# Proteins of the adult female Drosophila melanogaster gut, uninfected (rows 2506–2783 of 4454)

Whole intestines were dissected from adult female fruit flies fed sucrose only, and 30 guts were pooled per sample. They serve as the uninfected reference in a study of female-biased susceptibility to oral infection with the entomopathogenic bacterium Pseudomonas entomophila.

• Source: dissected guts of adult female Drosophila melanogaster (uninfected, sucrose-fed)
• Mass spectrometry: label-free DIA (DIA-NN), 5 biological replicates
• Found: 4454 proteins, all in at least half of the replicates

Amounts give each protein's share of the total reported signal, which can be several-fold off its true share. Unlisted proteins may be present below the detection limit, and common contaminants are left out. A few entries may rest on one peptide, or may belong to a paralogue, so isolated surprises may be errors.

RE70333p (cg1316) [Q9VZE4]: 30 ppm; GDP-Man:Man(3)GlcNAc(2)-PP-Dol alpha-1,2-mannosyltransferase (Alg11) [Q9VP06]: 30 ppm; Probable cytochrome P450 6t1 (Cyp6t1) [Q9VRI9]: 30 ppm; Peptidase S1 domain-containing protein (Dmel\CG6067) [Q9W452]: 30 ppm; Acyl-coenzyme A oxidase (Dmel\CG4586) [Q9W3U0]: 30 ppm; Syntaxin-1A (Syx1A) [Q24547]: 30 ppm; Protein immune deficiency (imd) [Q7K4Z4]: 30 ppm, seen in 4 of 5; Complex I assembly factor Egm, mitochondrial (Egm) [Q5U117]: 30 ppm; Methylthioribose-1-phosphate isomerase (CG11334) [Q9V9X4]: 30 ppm; Uncharacterized protein (Dmel\CG10910) [A1ZB18]: 30 ppm; Fatty acyl-CoA reductase (CG32919) [Q9VG87]: 30 ppm; Not1, isoform H (Not1) [A0A0B4LEZ3]: 30 ppm; DNA-directed RNA polymerase I subunit RPA1 (RpI1) [P91875]: 30 ppm; RH22417p (Dmel\CG11158) [Q9I7S2]: 30 ppm; Rbp1-like, isoform B (Rbp1-like) [M9MS48]: 30 ppm, seen in 4 of 5; Heat shock 70 kDa protein cognate 2 (Hsc70-2) [P11146]: 30 ppm, seen in 4 of 5; Putative mitogen-activated protein kinase 14C (p38c) [P83100]: 30 ppm; Protein kinase C (Pkc98E) [P13678]: 30 ppm; Lysophosphatidylserine lipase ABHD12 (Dmel\CG15111) [A1ZBH3]: 30 ppm; Probable pseudouridine-5'-phosphatase (Gs1l) [Q94529]: 30 ppm; Golgi pH regulator (GPHR) [Q3ZAN1]: 30 ppm; Uncharacterized protein, isoform C (Dmel\CG6454) [Q8IMW9]: 30 ppm; Dual specificity protein phosphatase (MKP-like) [X2JEB8]: 30 ppm; Autophagy-related 17, isoform B (Atg17) [Q7KTS2]: 30 ppm, seen in 4 of 5; Cytidine deaminase (Dmel\CG8353) [Q9VLR2]: 30 ppm; tRNA (guanine(9)-N(1))-methyltransferase Trmt10A (Trmt10A) [Q9VR56]: 30 ppm; Autophagy-related protein 9 (Atg9) [A0A0B4KF86]: 30 ppm; Mannose-6-phosphate isomerase (Mpi) [Q9VH77]: 30 ppm; Pre-mRNA-splicing factor syf1 homolog (fand) [A1Z9G2]: 30 ppm.
Protein tudor (tud) [P25823]: 30 ppm; AT20732p (Dmel\CG33340) [Q8IMW8]: 29 ppm; Histidine triad nucleotide binding protein 1, isoform A (HINT1) [Q8STA5]: 29 ppm; Barrier-to-autointegration factor (baf) [Q9VLU0]: 29 ppm; Acyl-CoA binding protein 1, isoform A (Acbp1) [Q9VLS4]: 29 ppm; GM14138p (PP2C) [Q9VR62]: 29 ppm; ATP-dependent helicase brm (brm) [P25439]: 29 ppm; Mitochondrial import inner membrane translocase subunit (Dmel\CG34132) [Q0E8V7]: 29 ppm; Centrosome-associated zinc finger protein Cp190 (Cp190) [Q24478]: 29 ppm; Amun, isoform A (Amun) [Q9VYV4]: 29 ppm; COP9 signalosome complex subunit 7 (CSN7) [Q9V4S8]: 29 ppm; UDP-sugar transporter UST74c (frc) [Q95YI5]: 29 ppm; Dual specificity mitogen-activated protein kinase kinase dSOR1 (Dsor1) [Q24324]: 29 ppm; SOSS complex subunit B homolog (CG5181) [Q9VM17]: 29 ppm; Cystathionine beta-synthase (Cbs) [Q9VRD9]: 29 ppm; Retinol-binding protein pinta (pinta) [Q9VD09]: 29 ppm; Pre-mRNA-splicing factor SPF27 (BCAS2) [Q9VAY6]: 29 ppm, seen in 3 of 5; Ribosome-recycling factor, mitochondrial (mRRF1) [Q9VSW4]: 29 ppm; LD38576p (neat) [Q7K4I4]: 29 ppm; Cuticular protein 64Ab (Cpr64Ab) [Q9VZG1]: 29 ppm; Regeneration, isoform B (rgn) [M9PFV8]: 29 ppm; Probable prefoldin subunit 5 (Pfdn5) [Q9VCZ8]: 29 ppm; Bub3, isoform A (Bub3) [Q9VAJ2]: 29 ppm; Proteasome assembly chaperone 2 (Dmel\CG12321) [Q9VEC2]: 29 ppm; Membrane-associated protein Hem (Hem) [P55162]: 29 ppm; Glutathione S transferase T3, isoform B (GstT3) [E1JJS1]: 29 ppm; Uncharacterized protein, isoform A (CG5134) [E1JGK8]: 29 ppm; Cytochrome c oxidase assembly protein COX20, mitochondrial (l(3)87Df) [Q9VG00]: 29 ppm; Protein DOP1 homolog (CG15099) [A1ZBE8]: 29 ppm.
NADH-ubiquinone oxidoreductase chain 4 (mt:ND4) [P18931]: 29 ppm; Acyl-CoA synthetase X1 L (Acsx1L) [Q9VDU4]: 29 ppm; Transmembrane protein 186 (Tmem186) [Q059A4]: 29 ppm; Glutaminase (GLS) [Q1RL13]: 29 ppm; Inositol 1,4,5-trisphosphate receptor (Itpr) [P29993]: 29 ppm; Protein argonaute-2 (AGO2) [Q9VUQ5]: 29 ppm; Elongator complex protein 5 (Elp5) [Q24050]: 29 ppm; Homeotic protein caudal (cad) [P09085]: 29 ppm, seen in 4 of 5; UPAR/Ly6 domain-containing protein bero (bero) [Q9VII1]: 29 ppm; Mitochondrial Rho GTPase (Miro) [Q8IMX7]: 29 ppm; FXNA-like protease (Dmel\CG10073) [A0A0B4KFC9]: 29 ppm, seen in 4 of 5; Protein CASC3 (btz) [A0A0B4KH64]: 29 ppm; Amino acid transporter (Eaat1) [A0A6H2EJK0]: 29 ppm; N-acyl-aliphatic-L-amino acid amidohydrolase (Dmel\CG6465) [Q9I7K3]: 29 ppm; Cytochrome P450 9c1 (Cyp9c1) [Q9W130]: 29 ppm; Ubiquitin carboxyl-terminal hydrolase 47 (Usp47) [Q24574]: 29 ppm; 60S ribosome subunit biogenesis protein NIP7 homolog (anon-WO0118547.410) [Q9VC28]: 29 ppm; LP22840p (CG5822) [Q7KTP7]: 29 ppm; Transmembrane protein 43 homolog (Tmem43) [Q9VSB9]: 29 ppm; Caspar, isoform A (casp) [Q7JUP3]: 28 ppm; Uncharacterized protein, isoform A (BcDNA.GH02384) [Q9I7L9]: 28 ppm; Zinc finger protein swm (swm) [Q9VIV2]: 28 ppm; Amidophosphoribosyltransferase (Prat2) [Q967S0]: 28 ppm; FI19924p1 (Q9VA71): 28 ppm; Uncharacterized protein, isoform C (Dmel\CG6191) [A0A0B4KF19]: 28 ppm; Small monomeric GTPase (Rab4) [Q7KY04]: 28 ppm; Ethanolamine kinase (eas) [P54352]: 28 ppm; Inwardly rectifying potassium channel 1, isoform F (Irk1) [A0A0B4KH86]: 28 ppm; Delta-aminolevulinic acid dehydratase (Pbgs) [Q9VTV9]: 28 ppm.
Dihydroxyacetone phosphate acyltransferase, isoform C (Gnpat) [A0A0B4KHK0]: 28 ppm; Exocyst complex component 1 (Sec3) [Q9VVG4]: 28 ppm; Polypeptide N-acetylgalactosaminyltransferase 5 (Pgant5) [Q6WV17]: 28 ppm; LD38375p (Dmel\CG7728) [Q9VVC9]: 28 ppm; Tyrosine-protein phosphatase 69D (Ptp69D) [P16620]: 28 ppm; COX assembly mitochondrial protein (Dmel\CG17996) [Q9VJJ1]: 28 ppm; Phagocyte signaling-impaired protein (psidin) [Q9VDQ7]: 28 ppm; Dis3 like 3'-5' exoribonuclease 2, isoform C (Dis3l2) [Q8IRJ7]: 28 ppm; Nicastrin (Nct) [Q9VC27]: 28 ppm; Armadillo segment polarity protein (arm) [P18824]: 28 ppm; G protein alpha i subunit (Galphai) [P20353]: 28 ppm; Peroxin-13 (Pex13) [Q7JRD4]: 28 ppm; Transcription factor BTF3 (Dmel\CG11835) [Q7KM15]: 28 ppm; sphingosine kinase (Sk1) [Q9VYY8]: 28 ppm; Syntaxin-18 (Syx18) [Q9VC58]: 28 ppm; Ubiquitin carboxyl-terminal hydrolase MINDY-3 homolog (mindy3) [Q9VWN5]: 28 ppm; Protein FRG1 homolog (FRG1) [Q9VWA8]: 28 ppm, seen in 4 of 5; RRP12-like protein (CG2691) [Q9VYA7]: 28 ppm; 60S ribosomal export protein NMD3 (Nmd3) [O46050]: 28 ppm; cGMP-dependent protein kinase (Dmel\CG4839) [Q9VL34]: 28 ppm; Polymerase (DNA-directed), delta interacting protein 2, isoform B (POLDIP2) [Q8IPQ6]: 28 ppm; FI17948p1 (Dmel\CG14411) [Q9VY15]: 28 ppm; Alphabet, isoform E (alph) [Q961C5]: 28 ppm; Ribosome biogenesis protein BRX1 homolog (CG11583) [Q9VZE6]: 28 ppm; Protein lava lamp (lva) [Q8MSS1]: 28 ppm; Programmed cell death protein 4 (Pdcd4) [Q9VY91]: 28 ppm; LD28549p (Dmel\CG10973) [Q95RI2]: 28 ppm; Interferon-related developmental regulator 1 (Ifrd1) [Q9VQI5]: 28 ppm; Tetratricopeptide repeat domain 7, isoform A (Ttc7) [Q7KN74]: 28 ppm.
Polyadenylate-binding protein 2 (Pabp2) [Q7KNF2]: 28 ppm; Large ribosomal subunit protein bL9m (mRpL9) [Q9VF89]: 28 ppm; Leucine-rich repeat, isoform F (LRR) [A0A0B4KEE7]: 28 ppm; tRNA (adenine(58)-N(1))-methyltransferase non-catalytic subunit TRM6 (Dmel\CG9596) [Q8MS69]: 28 ppm; UDP-glycosyltransferase family 37 member C2, isoform A (Ugt37C2) [Q9VJI0]: 28 ppm; Exocyst complex component 4 (Sec8) [Q9VNH6]: 28 ppm; Dally-like, isoform A (dlp) [Q9VUG1]: 28 ppm; Cytoplasmic FMR1-interacting protein (Cyfip) [Q9VF87]: 28 ppm; FI01813p (Pgcl) [Q9W5G3]: 28 ppm; Twinfilin (twf) [Q9VFM9]: 28 ppm; 6-phosphofructo 2-kinase/fructose 2,6-bisphosphatase long form (Pfrx) [Q9VWH7]: 28 ppm; PHD finger protein 12 (PF1) [Q9W410]: 28 ppm; Very long chain fatty acid elongase 6 (Baldspot) [Q9VV87]: 28 ppm; RNA helicase (BcDNA:HL07910) [Q8MZI3]: 28 ppm; Protein SET (Set) [P53997]: 28 ppm; Sodium chloride cotransporter 69, isoform E (Ncc69) [M9PI37]: 27 ppm; GH18858p (EG:103E12.2) [Q9W5B4]: 27 ppm; Crossveinless d (cv-d) [Q9VF24]: 27 ppm; Alpha-Esterase-1 (alpha-Est1) [Q9VIC3]: 27 ppm; FI08802p (Dmel\CG5515) [Q9VCB9]: 27 ppm; Methionine aminopeptidase (MAP1A) [Q9VC48]: 27 ppm; Uncharacterized protein, isoform B (DS05899.7) [M9MSI4]: 27 ppm; RE16337p (Dmel\CG9921) [Q9VXH4]: 27 ppm; Mushroom-body expressed, isoform K (mub) [M9NEH9]: 27 ppm; LD23303p (tst) [Q9VCH8]: 27 ppm; GH08893p (Dmel\CG11790) [Q8SWX6]: 27 ppm; La-related protein Larp4B (Larp4B) [Q9I7T7]: 27 ppm; Uncharacterized protein, isoform D (CG4196) [E1JIL1]: 27 ppm; Histone PARylation factor 1-like (CG1218) [Q9VNI3]: 27 ppm, seen in 3 of 5.
5-formyltetrahydrofolate cyclo-ligase (Mthfs) [Q8MLS1]: 27 ppm; Large ribosomal subunit protein mL52 (mRpL52) [Q7JWG9]: 27 ppm; Protein quiver (Dmel\CG14275) [Q9VLP1]: 27 ppm; Peptidoglycan-recognition protein LB (PGRP-LB) [Q8INK6]: 27 ppm; Uracil-DNA degrading factor, isoform B (Ude) [Q7KS11]: 27 ppm; Phosphatidylinositol-3,5-bisphosphate 3-phosphatase (mtm) [Q9VMI9]: 27 ppm; Enhancer of mRNA-decapping protein 4 homolog (Ge-1) [Q9VKK1]: 27 ppm; Protein alan shepard (shep) [Q8MSV2]: 27 ppm; Protein ref(2)P (ref(2)P) [P14199]: 27 ppm; LD35843p (Dmel\CG8187) [Q7K1W5]: 27 ppm; CTP synthase (Ctps) [Q9VUL1]: 27 ppm; Kin of rumpel, isoform D (kumpel) [Q9VBK1]: 27 ppm; Leucine--tRNA ligase (LeuRS-m) [Q9VZ82]: 27 ppm; Mitochondrial ribosomal protein L27, isoform A (mRpL27) [Q86BM8]: 27 ppm; Nuclear pore complex protein Nup154 (Nup154) [Q9V463]: 27 ppm; Rho GTPase activating protein at 18B, isoform C (RhoGAP18B) [Q9VWL7]: 27 ppm; Ubiquitin-conjugating enzyme E2 G2 (Ubc7) [Q9VXE8]: 27 ppm, seen in 4 of 5; TBC1 domain family member 23 (TBC1D23) [Q9VPW9]: 27 ppm; Serine/arginine repetitive matrix protein 1 (Srrm1) [Q9VU43]: 27 ppm; Ubiquitin carboxyl-terminal hydrolase (Uch) [P35122]: 27 ppm; Trafficking protein particle complex subunit (Bet3) [Q9VSY8]: 27 ppm; Quaking related 58E-2, isoform A (qkr58E-2) [Q9W254]: 27 ppm; Uncharacterized protein, isoform H (CG32689) [X2JEC6]: 27 ppm; Small ribosomal subunit protein bS16m (mRpS16) [Q9V6Y3]: 27 ppm; Kinesin-like protein Klp10A (Klp10A) [Q960Z0]: 27 ppm; Relative of woc, isoform C (row) [A0A0B4KER0]: 26 ppm; Phosphatidylinositol glycan anchor biosynthesis class T (PIG-T) [Q9W3G0]: 26 ppm; RING-type E3 ubiquitin transferase (mib2) [Q9VJ14]: 26 ppm; GMP synthase (glutamine-hydrolyzing) (bur) [Q9VIE7]: 26 ppm.
Uncharacterized protein, isoform A (Dmel\CG11180) [A1ZBW6]: 26 ppm; ER membrane protein complex subunit 4 (EMC4) [Q9VNQ3]: 26 ppm; Tubulin-specific chaperone D (TBCD) [Q9VQ78]: 26 ppm; Diphthine--ammonia ligase (Dmel\CG1578) [Q8MRI4]: 26 ppm; Dolichyl-P-Man:Man5GlcNAc2-PP-dolichol alpha-1,3-mannosyltransferase Alg3 (Alg3) [Q27333]: 26 ppm; FI04818p (CG15774) [Q9W490]: 26 ppm; Smallminded, isoform A (smid) [Q9VS62]: 26 ppm; FI03239p (Dmel\CG1677) [Q9W3R9]: 26 ppm; Peptidyl-prolyl cis-trans isomerase (Dmel\CG17266) [Q4V5H1]: 26 ppm; CG12909 protein (Dmel\CG12909) [Q7K0D3]: 26 ppm; Uncharacterized protein, isoform B (Dmel\CG10550) [Q9VBS7]: 26 ppm; Nuclear protein localization protein 4 homolog (Npl4) [Q9VBP9]: 26 ppm; Cytoplasmic dynein 1 intermediate chain (sw) [Q24246]: 26 ppm; LD33778p (Odj) [Q9VEF0]: 26 ppm; Pre-mRNA-processing factor 6 (Prp6) [Q9VVU6]: 26 ppm; Probable small nuclear ribonucleoprotein G (SNRPG) [Q9VXE0]: 26 ppm, seen in 4 of 5; Phospholipid-transporting ATPase (ATP8A) [B7YZF8]: 26 ppm; MIP18 family protein galla-1 (galla-1) [Q9V968]: 26 ppm; Uncharacterized protein, isoform A (Dmel\CG43064) [M9ND79]: 26 ppm; FI19428p1 (salt) [Q9V9U2]: 26 ppm; Alpha-methylacyl-CoA racemase, isoform A (Amacr) [Q9VIK0]: 26 ppm; Ubiquitin-like domain-containing CTD phosphatase 1 (Ublcp1) [Q9XZ16]: 26 ppm; Eukaryotic translation initiation factor 3 subunit F-1 (eIF3f1) [Q9VN50]: 26 ppm; GEO08987p1 (Dmel\CG5323) [Q7JVK8]: 26 ppm; Enoyl-CoA delta isomerase 1, mitochondrial (Dmel\CG4594) [Q9VL67]: 26 ppm; P-type Cu(+) transporter (ATP7) [Q9VYT4]: 26 ppm; Uncharacterized protein, isoform C (Dmel\CG18748) [A8JQV1]: 26 ppm; LD40224p (Grx3) [Q9VJZ6]: 26 ppm; DnaJ homolog, isoform C (DnaJ-H) [M9PD23]: 26 ppm.
Frequenin-2 (Frq2) [Q9VWX8]: 26 ppm; 1-phosphatidylinositol 4-kinase (Pi4KIIIalpha) [M9PDM4]: 26 ppm; Short-chain specific acyl-CoA dehydrogenase, mitochondrial (Dmel\CG4860) [Q9VGC2]: 26 ppm; GEO11132p1 (BP1079) [Q6IGP4]: 26 ppm; RE39629p (Dmel\CG7519) [Q9VP29]: 26 ppm; Enoyl-CoA delta isomerase 1, mitochondrial (Dmel\CG4592) [Q9VL66]: 26 ppm, seen in 4 of 5; LD33695p (pins) [Q9VB22]: 26 ppm; Dis3, isoform A (Dis3) [Q9VC93]: 25 ppm; Transcription factor Jra (Jra) [P18289]: 25 ppm; FAM172 family protein homolog CG10038 (CG10038) [Q95RN0]: 25 ppm; Angiotensin-converting enzyme-related protein (Acer) [Q9VLJ6]: 25 ppm; Uncharacterized protein, isoform B (Dmel\CG9915) [A8JV07]: 25 ppm; IP10846p (Dmel\CG18765) [Q4V4D1]: 25 ppm; N-terminal kinase-like protein (yata) [Q9VAH7]: 25 ppm; Serine palmitoyltransferase 1 (Spt-I) [Q6NR46]: 25 ppm; RNA helicase (Dmel\CG7878) [Q7K4L8]: 25 ppm; Interleukin enhancer-binding factor 2 homolog (CG5641) [Q9VG73]: 25 ppm; Choline-phosphate cytidylyltransferase (Pcyt1) [Q7K4C7]: 25 ppm; Mitochondrial import inner membrane translocase subunit Tim8 (Tim8) [Q9Y1A3]: 25 ppm; Dystroglycan 1 (Dg) [A0A0C4DHF6]: 25 ppm; Conserved oligomeric Golgi complex subunit 4 (Cog4) [Q95TN4]: 25 ppm; Gamma-soluble NSF attachment protein (gammaSnap1) [Q9U6R9]: 25 ppm, seen in 4 of 5; RE28271p (Dmel\CG5726) [Q7JRH5]: 25 ppm; GH22160p (Dmel\CG5805) [Q9VC40]: 25 ppm; RE45066p (Dmel\CG9896) [Q9W1W4]: 25 ppm; Large ribosomal subunit protein bL32m (mRpL32) [Q9V9Z1]: 25 ppm; Protein odr-4 homolog (CG10616) [Q9VTX8]: 25 ppm; Uncharacterized protein, isoform B (anon-AE003501.1) [Q59E43]: 25 ppm; Probable rRNA-processing protein EBP2 homolog (CG1542) [Q9V9Z9]: 25 ppm.
UBX domain-containing protein 4 (anon-WO0172774.24) [Q9Y114]: 25 ppm; Nicotinamide-nucleotide adenylyltransferase (Nmnat) [Q9VC03]: 25 ppm, seen in 4 of 5; Acyl carrier protein, mitochondrial (ND-ACP) [Q94519]: 25 ppm; Ejaculatory bulb-specific protein 3 (EbpIII) [Q9W1C9]: 25 ppm; Multidrug resistance protein 5, isoform E (Dme_CG7627) [A0A0B4KGI0]: 25 ppm; Klaroid protein (koi) [A0A0B4KEE4]: 25 ppm; Palmitoyl-protein hydrolase (Dmel\CG6567) [Q9VGV9]: 25 ppm; Uncharacterized protein, isoform B (Dmel\CG17493) [M9PGG8]: 25 ppm; Uncharacterized protein, isoform C (CG1295) [M9MRV7]: 25 ppm; Glutathione S transferase E13, isoform A (GstE13) [Q7JVI6]: 25 ppm; Probable nucleoporin Nup54 (Nup54) [Q9V6B9]: 25 ppm; HDC09735 (Dmel\CG42397) [Q6ILC6]: 25 ppm; Iron-sulfur cluster assembly 1 homolog, mitochondrial (MagR) [Q8T3X9]: 25 ppm; LD23187p (Dmel\CG6686) [Q95TU2]: 25 ppm; Protein sly1 homolog (Slh) [Q24179]: 25 ppm; EG:34F3.5 protein (EG:34F3.5) [O77436]: 25 ppm; Sulfotransferase 3, isoform C (St3) [A0A0B4KF40]: 25 ppm; Midkine and pleiotrophin 2, isoform D (miple2) [M9PDI0]: 25 ppm; GM01014p (CG15675) [Q8T3P2]: 25 ppm; Complex I assembly factor TIMMDC1, mitochondrial (Timmdc1) [P81928]: 25 ppm; Protein dj-1beta (dj-1beta) [Q9VA37]: 25 ppm; GEO13452p1 (CG14646-RA) [F2FBC0]: 25 ppm, seen in 4 of 5; IP10750p (betaG) [Q1WWB7]: 25 ppm; Ras-related protein Rab-30 (Rab30) [Q9VM50]: 25 ppm; Uncharacterized protein (Q9VU21): 25 ppm; CD109 antigen (Tep2) [Q9NFV7]: 25 ppm; Neprilysin-2 (Nep2) [A0A0B4K692]: 25 ppm; Cystinosin (Ctns) [Q9VCR7]: 25 ppm; Cytosolic Fe-S cluster assembly factor Nubp2 homolog (Nubp2) [Q9VPD2]: 25 ppm.
Chitinase 4 (Cht4) [Q9W2M6]: 25 ppm; Blistery, isoform A (by) [Q9VHC3]: 25 ppm; Mitochondrial uncoupling protein Bmcp (Bmcp) [Q7K566]: 25 ppm; EG:100G10.5 protein (Ugalt) [O76865]: 25 ppm; Dephosphocoenzyme A carrier, isoform A (DPCoAC) [Q9VDL7]: 25 ppm; N-acetylglucosamine-6-phosphate deacetylase (CG17065) [Q9VR81]: 25 ppm, seen in 4 of 5; Phosducin-like protein 2 (PhLP2) [Q8MR62]: 25 ppm; GH14121p (Dmel\CG8043) [Q9VHN4]: 25 ppm; LD29830p (Srp54) [Q9VL71]: 25 ppm; Phosphoserine phosphatase (aay) [Q9VSY6]: 24 ppm; Coiled-coil domain-containing protein 43 (Dmel\CG9586) [M9PD03]: 24 ppm; LD46221p (Dmel\CG10916) [Q7K1R6]: 24 ppm; Tyrosine-protein phosphatase non-receptor type 61F (Ptp61F) [Q9W0G1]: 24 ppm; LP17136p (LP06294.5prime) [Q9W3W9]: 24 ppm; Beta-N-acetylhexosaminidase (Hexo1) [Q0E8H9]: 24 ppm; Rho GTPase-activating protein 190 (RhoGAPp190) [Q9VX32]: 24 ppm; Poly(U)-binding-splicing factor hfp (hfp) [Q8T6B9]: 24 ppm.